Vibrio cholerae rpsE (Small ribosomal subunit protein uS5) [Q9KP01]

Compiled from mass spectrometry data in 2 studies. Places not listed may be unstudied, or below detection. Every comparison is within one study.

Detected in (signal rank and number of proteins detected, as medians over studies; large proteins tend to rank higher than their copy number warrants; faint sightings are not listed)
cultured cells [no. 24 of 2200 (1 study)]

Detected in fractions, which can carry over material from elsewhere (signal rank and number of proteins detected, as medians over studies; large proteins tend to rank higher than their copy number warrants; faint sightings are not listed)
cultured cells, membranes [no. 110 of 1700 (1 study)]

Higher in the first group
luxO and hapR double knockout vs luxO knockout [Vibrio cholerae cells]: 1.7x (n=4)

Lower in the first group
rpoN knockout vs wild type [Vibrio cholerae cells]: 1.4x (n=4)
luxO knockout vs wild type [Vibrio cholerae cells]: 1.5x (n=4)